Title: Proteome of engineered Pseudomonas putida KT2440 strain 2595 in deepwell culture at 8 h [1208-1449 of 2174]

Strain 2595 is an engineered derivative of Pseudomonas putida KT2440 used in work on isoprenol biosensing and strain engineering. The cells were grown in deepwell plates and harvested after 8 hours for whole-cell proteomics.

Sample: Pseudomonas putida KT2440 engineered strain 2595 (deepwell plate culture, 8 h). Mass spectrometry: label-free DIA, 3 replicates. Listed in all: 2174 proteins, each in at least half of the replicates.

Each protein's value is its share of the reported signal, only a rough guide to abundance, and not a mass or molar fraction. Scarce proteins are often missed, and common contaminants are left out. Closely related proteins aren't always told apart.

Gene name	Accession	Name	Share (ppm)
ttcA	Q88MD2	tRNA-cytidine(32) 2-sulfurtransferase	76
PP_5235	Q88CE6	Ubiquinone biosynthesis accessory factor UbiK	76
nadK	Q88LC3	NAD kinase	76
csdA	Q9Z408	Probable cysteine desulfurase	76
wspC	Q88MS8	Probable biofilm formation methyltransferase WspC	75
hupA	Q88C70	DNA-binding protein HU-alpha	75
PP_3603	Q88GW4	Transcriptional regulator, GntR family	75
PP_0747	Q88PV1	Hypoxanthine phosphoribosyltransferase, putative	75
PP_0914	Q88PD6	GGDEF domain protein	75
PP_2930	Q88IR9	L-serine dehydratase, putative	75
pqqB	Q88QV5	Coenzyme PQQ synthesis protein B	74
PP_3093	Q88IA6	Type VI secretion system baseplate subunit TssK	74
rbsB	Q88K38	Ribose ABC transporter, periplasmic ribose-binding protein	74
anmK	Q88QQ4	Anhydro-N-acetylmuramic acid kinase	74
PP_5084	Q88CU6	Penicillin-binding protein	74
hutC	Q88CZ4	Histidine utilization repressor	74
PP_3706	Q88GL5	ATP-grasp fold RimK-type domain-containing protein	73
pcaJ	P0A101	3-oxoadipate CoA-transferase subunit B	73
trhO	Q88M17	tRNA uridine(34) hydroxylase	72
PP_0412	Q88QS6	Polyamine ABC transporter, periplasmic polyamine-binding protein	72
ispF	Q88MF3	2-C-methyl-D-erythritol 2,4-cyclodiphosphate synthase	72
PP_2308	Q88KI2	Acyl-CoA thioesterase II, putative	72
PP_2550	Q88JU7	Probable transcriptional regulatory protein PP_2550	72
fliM	Q88EU5	Flagellar motor switch protein FliM	72
PP_4766	Q88DQ7	ATP-dependent RNA helicase, DEAD box family	72
minE	Q88M43	Cell division topological specificity factor	72
mcpG	Q88N45	Methyl-accepting chemotaxis protein McpG	72
murB	Q88LM5	UDP-N-acetylenolpyruvoylglucosamine reductase	72
cysA	Q88CL2	Sulfate/thiosulfate import ATP-binding protein CysA	72
mqo3	Q88IS4	Probable malate:quinone oxidoreductase 3	71
PP_3157	Q88I44	Inositol monophosphatase family protein	71
hisI	Q88D15	Phosphoribosyl-AMP cyclohydrolase	71
rubB	Q88C69	Rubredoxin reductase	71
metN1	Q88RL5	Methionine import ATP-binding protein MetN 1	71
PP_1214	Q88NJ3	Probable transcriptional regulatory protein PP_1214	71
PP_3621	Q88GU6	Isoquinoline 1-oxidoreductase, alpha subunit, putative	70
mgtE	Q88EJ1	Magnesium transporter MgtE	70
cysP	Q88CK9	Sulfate ABC transporter, periplasmic sulfate-binding protein	70
PP_1272	Q88NE0	Multidrug efflux MFS membrane fusion protein, putative	70
PP_0283	Q88R51	Amino acid ABC transporter, ATP-binding protein	70
iscA	Q88PK6	Iron-binding protein IscA	70
PP_0982	Q88P71	Lipopolysaccharide export system permease protein LptF	70
smpB	Q88DT6	SsrA-binding protein	70
PP_3071	Q88IC8	Acetoacetyl-CoA synthetase, putative	70
PP_0020	Q88RV9	Uncharacterized protein	70
PP_1852	Q88LS6	Oxidoreductase, short-chain dehydrogenase/reductase family	69
PP_3779	Q88GE5	Transcriptional regulator, LysR family	69
quiP	Q88NU6	Acyl-homoserine lactone acylase QuiP	69
PP_3825	Q88GA0	DUF1883 domain-containing protein	69
PP_2700	Q88JE9	AhpC/TSA family protein	69
mnmE	P0A175	tRNA modification GTPase MnmE	69
hemK	Q88PW4	Release factor glutamine methyltransferase	69
PP_1201	Q88NK6	Bacterial virulence domain-containing protein	69
PP_4583	Q88E83	Peptidase, putative	69
PP_0335	Q88QZ9	Glutathione S-transferase family protein	69
PP_3094	Q88IA5	Type VI secretion system lipoprotein TssJ	68
hemH	Q88PV4	Ferrochelatase	68
mreC	Q88PB6	Rod shape determining protein MreC	68
PP_2359	Q88KD1	Type 1 pili subunit CsuA/B protein, putative	68
queF	Q88KX9	NADPH-dependent 7-cyano-7-deazaguanine reductase	68
gmhA	Q88N89	Phosphoheptose isomerase	68
PP_2140	Q88KZ8	PasA protein	68
thiI	Q88CY4	tRNA sulfurtransferase	67
cmpX	Q88L48	CmpX protein	67
ubiD	Q88CG8	3-octaprenyl-4-hydroxybenzoate carboxy-lyase	67
PP_0294	Q88R40	Glycine betaine/L-proline ABC transporter, ATP-binding subunit	67
PP_0712	Q88PY6	ADP/GDP-polyphosphate phosphotransferase	67
dnaB	Q88DF2	Replicative DNA helicase	67
fadAx	Q88KS4	3-ketoacyl-CoA thiolase	66
ttg2F	Q88P89	Toluene-tolerance protein	66
PP_4856	Q88DG9	Bacterioferritin, putative	66
ftsI	Q88N82	Penicillin-binding protein 3	66
PP_3120	Q88I81	Oxidoreductase, aldo/keto reductase family	66
PP_4104	Q88FJ1	Glutathione S-transferase family protein	66
nuoL	Q88FG7	NADH dehydrogenase I, L subunit	66
PP_1775	Q88M01	Metallo-beta-lactamase family protein	66
PP_2474	Q88K19	Glutathione S-transferase family protein	65
PP_0430	Q88QQ8	Uncharacterized protein	65
PP_4396	Q88EQ7	Flagellar biosynthesis protein FlgN	65
PP_3602	Q88GW5	Ketoglutarate semialdehyde dehydrogenase	65
PP_1658	Q88MB6	Nucleoprotein/polynucleotide-associated enzyme	65
PP_5210	Q88CH1	Alcohol dehydrogenase, zinc-containing	64
gmk	Q88C87	Guanylate kinase	64
PP_2007	Q88LC8	P-47-related protein	64
PP_0820	Q88PM9	Acetyltransferase, GNAT family	64
ihfB	P0A128	Integration host factor subunit beta	63
pcm	Q88MF0	Protein-L-isoaspartate O-methyltransferase	63
PP_5157	Q88CM3	Conserved domain protein	63
PP_0797	Q88PQ1	DUF2383 domain-containing protein	63
PP_4849	Q88DH6	DnaK protein, putative	63
PP_4836	Q88DI9	Copper chaperone PCu(A)C	63
PP_5229	Q88CF2	DUF484 family protein	63
PP_3090	Q88IA9	OmpA domain protein	63
lpxD	Q88MH0	UDP-3-O-acylglucosamine N-acyltransferase	63
PP_3126	Q88I75	Polysaccharide export protein, putative	63
PP_3370	Q88HI7	Oxidoreductase, aldo/keto reductase family	63
dsbE	Q88EY1	Thiol:disulfide interchange protein DsbE	62
dsbC	Q88MU9	Thiol:disulfide interchange protein DsbC	62
prmA	Q88DK7	Ribosomal protein L11 methyltransferase	62
PP_1274	Q88ND8	Oxidoreductase, short-chain dehydrogenase/reductase family	62
PP_2138	Q88L00	DUF1653 domain-containing protein	62
PP_2323	Q88KG7	Conserved domain protein	62
surE	Q88MF1	5'-nucleotidase SurE	61
PP_3997	Q88FT5	Glycosyl transferase, putative	61
aguA	Q88R68	Agmatine deiminase	61
PP_5378	Q88C05	Cytochrome c family protein	61
phaC	Q88D23	Poly(3-hydroxyalkanoate) polymerase 2	61
PP_4780	Q88DP4	Acyl-CoA dehydrogenase, putative	61
nlpD	Q88ME9	Lipoprotein NlpD	61
PP_4789	Q88DN5	Metal ion transporter, putative	60
PP_3806	Q88GB8	Hydrolase, isochorismatase family	60
PP_4632	Q88E36	Oxidoreductase, short-chain dehydrogenase/reductase family	60
PP_1152	Q88NQ3	Membrane fusion protein, putative	60
pntB	Q88RH4	NAD(P) transhydrogenase subunit beta	60
PP_4932	Q88D95	D-arabinose 1-dehydrogenase	60
atpB	Q88BW8	ATP synthase subunit a	60
recQ	Q88EE9	ATP-dependent DNA helicase RecQ	60
PP_2166	Q88KX3	Anti-anti-sigma factor	59
emrA	Q88H16	Multidrug efflux MFS membrane fusion protein	59
ftsX	Q88CS1	Cell division protein FtsX	59
ssuD	Q88R95	Alkanesulfonate monooxygenase	59
trmJ	Q88PL1	tRNA (cytidine/uridine-2'-O-)-methyltransferase TrmJ	59
PP_1077	Q88NX6	Cys-tRNA(Pro)/Cys-tRNA(Cys) deacylase	59
PP_0743	Q88PV5	Conserved protein with NAD(P)-binding Rossmann-fold domain	59
PP_0196	Q88RD6	ABC transporter, ATP-binding protein, putative	59
eutC	Q88QF2	Ethanolamine ammonia-lyase small subunit	59
minC	Q88M41	Probable septum site-determining protein MinC	59
miaA	Q88DD2	tRNA dimethylallyltransferase	59
PP_1499	Q88MS0	Flavohemoglobin expression-modulating QEGLA motif protein	59
PP_3822	Q88GA3	Cytochrome c family protein	58
ggt-2	Q88E09	Gamma-glutamyltransferase	58
PP_0512	Q88QI1	Lipoprotein	58
ispA	Q88QG6	Geranyltranstransferase	58
PP_0002	P0A149	Uncharacterized protein PP_0002	58
sbcB	Q88N51	Exodeoxyribonuclease I	58
PP_4732	Q88DT7	Coenzyme Q-binding protein COQ10 START domain-containing protein	58
wbpZ	Q88LX5	Glycosyl transferase WbpZ	57
PP_1120	Q88NT4	Uncharacterized protein	57
fruK	Q88PQ4	Phosphofructokinase	57
PP_0357	Q88QX7	ACT domain protein	57
PP_4851	Q88DH4	Phosphate starvation-inducible protein, PSIF	57
trxC	Q88CW1	Thioredoxin 2	56
cumA	Q88P19	Multicopper oxidase	56
PP_3237	Q88HW6	Universal stress protein family	56
PP_1967	Q88LG6	Deoxyribonuclease, TatD family	56
PP_2387	Q88KA3	SGNH/GDSL hydrolase family protein	55
PP_3550	Q88H15	Transcriptional regulator EmrR, putative	55
ttg2B	Q88P93	Toluene tolerance ABC efflux transporter, permease	55
PP_0019	Q88RW0	Uncharacterized protein	55
PP_1020	Q88P33	Putative glucose-6-phosphate 1-epimerase	55
folC	Q88LD8	Folylpolyglutamate synthetase	55
PP_1492	Q88MS6	Sensor histidine kinase/response regulator	54
phoB	Q88C63	DNA-binding response regulator PhoB	54
ribE-1	Q88QH8	Riboflavin synthase, alpha subunit	54
PP_4770	Q88DQ3	DUF2076 domain-containing protein	54
PP_1998	Q88LD7	Cell division protein	54
cbpM	Q88DH8	Chaperone modulatory protein CbpM	54
PP_3699	Q88GM2	Uncharacterized protein	54
PP_5332	Q88C51	Putative glucose-6-phosphate 1-epimerase	54
PP_5203	Q88CH8	5-formyltetrahydrofolate cyclo-ligase	54
PP_0085	Q88RP4	DUF883 domain-containing protein	53
PP_5164	Q88CL6	Penicillin amidase family protein	53
PP_2583	Q88JR6	Acetyltransferase, GNAT family	53
phaG	O85207	(R)-3-hydroxydecanoyl-ACP:CoA transacylase	53
PP_0425	Q88QR3	OsmC family protein	52
PP_4539	Q88EC7	Transcriptional regulator, LysR family	52
PP_2013	Q88LC2	Calcineurin-like phosphoesterase domain-containing protein	52
PP_0563	Q88QD1	Response regulator	52
PP_4018	Q88FR5	Acetyltransferase, GNAT family	52
cti	Q88KB4	Esterified fatty acid cis/trans isomerase	52
phoU	Q88C58	Phosphate-specific transport system accessory protein PhoU	52
PP_1585	Q88MI6	Antidote protein, putative	52
PP_3115	Q88FU7	ISPpu13, transposase Orf3	52
PP_0749	Q88PU9	Uncharacterized protein	51
PP_0491	Q88QK0	Formate dehydrogenase, cytochrome b556 subunit	51
PP_0346	Q88QY8	Heptose kinase WapQ, putative	51
PP_1442	Q88MX6	Proteinase inhibitor I42 chagasin domain-containing protein	51
PP_4799	Q88DM6	Muramoyltetrapeptide carboxypeptidase, putative	51
PP_0225	Q88RA8	Cysteine ABC transporter, ATP-binding protein, putative	51
eutB	Q88QF1	Ethanolamine ammonia-lyase, heavy subunit	51
maf-2	Q88LM1	7-methyl-GTP pyrophosphatase	51
PP_4295	Q88F05	Transcriptional regulator, TetR family	50
pcaI	Q88FX5	3-oxoadipate CoA-transferase, subunit A	50
PP_4200	Q88F98	Solute-binding protein family 3/N-terminal domain-containing protein	50
PP_4966	Q88D61	Transcriptional regulator, ArsR family	50
PP_2422	Q88K69	Alkyl hydroperoxide reductase AhpD	50
PP_0735	Q88PW3	Molybdopterin biosynthesis MoeB protein, putative	50
PP_4535	Q88ED0	DUF3732 domain-containing protein	50
ccoN-2	Q88F44	Cytochrome c oxidase, cbb3-type, subunit I	50
PP_2545	Q88JV2	Trans-aconitate methyltransferase, putative	50
PP_5202	Q88CH9	Cell division protein ZapA	49
PP_0769	Q88PS9	Sensor histidine kinase	49
PP_1617	Q88MF4	Esterase, putative	49
pstB2	Q88C57	Phosphate import ATP-binding protein PstB 2	49
PP_2449	Q88K43	SPOR domain-containing protein	49
apaH	Q88QT8	Bis(5'-nucleosyl)-tetraphosphatase, symmetrical	49
PP_1980	Q88LF3	Acyl-CoA thioesterase	49
PP_2306	Q88KI4	Lipoprotein, putative	49
PP_2309	Q88KI1	Terminase	49
cysQ	Q88R73	3'(2'),5'-bisphosphate nucleotidase	49
PP_0299	Q88R35	Uncharacterized protein	49
PP_0251	Q88R82	Phosphatidic acid phosphatase type 2/haloperoxidase domain-containing protein	48
recG	Q88C73	ATP-dependent DNA helicase RecG	48
PP_4685	Q88DY3	TfoX C-terminal domain-containing protein	48
rnc	Q88MY5	Ribonuclease 3	48
PP_5099	Q88CT1	DUF4426 domain-containing protein	48
sspA	Q88N92	Stringent starvation protein A	48
PP_3415	Q88HE5	Transcriptional regulator, LacI family	48
PP_5165	Q88CL5	Lipoprotein, putative	48
rlmG	Q88E20	Ribosomal RNA large subunit methyltransferase G	48
rnd	Q88E75	Ribonuclease D	48
PP_1475	Q88MU3	CAIB/BAIF family protein	48
PP_3827	Q88G98	Nitronate monooxygenase	48
PP_0120	Q88RK9	Zinc ABC transporter, periplasmic zinc-binding protein ZnuA, putative	48
PP_4938	Q88D89	Glycosyl transferase, putative	48
alr	Q88GJ9	Broad specificity amino-acid racemase	47
argE	Q88CJ5	Acetylornithine deacetylase	47
phnA	Q88Q12	PhnA protein	47
PP_3504	Q88H61	DUF1652 domain-containing protein	47
dapF	Q88CF3	Diaminopimelate epimerase	47
PP_3705	Q88GL6	Uncharacterized protein	47
lrp	Q88CB0	Leucine-responsive regulatory protein	47
PP_4319	Q88EY2	Lipoprotein	47
glxR	Q88F01	2-hydroxy-3-oxopropionate reductase	47
PP_5212	Q88CG9	Oxidoreductase, iron-sulfur-binding	47
PP_2144	Q88KZ5	Transcriptional regulator, TetR family	46
lolE	Q88KY3	Lipoprotein releasing system, permease protein	46
PP_3644	Q88GS4	Monooxygenase subunit, putative	46
PP_2475	Q88K18	Transcriptional regulator, TetR family	46
PP_0140	Q88RI9	Mce/MlaD domain-containing protein	46
cheB3	Q88MS5	Protein-glutamate methylesterase/protein-glutamine glutaminase of group 3 operon	46
PP_0891	Q88PF9	Lipid/polyisoprenoid-binding YceI-like domain-containing protein	46
PP_0582	Q88QB2	Thiolase family protein	46
bolA	Q88M18	BolA protein	46
PP_2389	Q88KA1	YqcI/YcgG family protein	45
apaG	Q88QT7	Protein ApaG	45
mutL	Q88DD1	DNA mismatch repair protein MutL	45
PP_3174	Q88I28	Oxidoreductase, putative	45
epd	Q88D63	D-erythrose-4-phosphate dehydrogenase	45
PP_1716	Q88M58	Transcriptional regulator, Cro/CI family	45
PP_4819	Q88DK6	Zinc finger/thioredoxin putative domain-containing protein	45
PP_3404	Q88HF5	AB hydrolase-1 domain-containing protein	45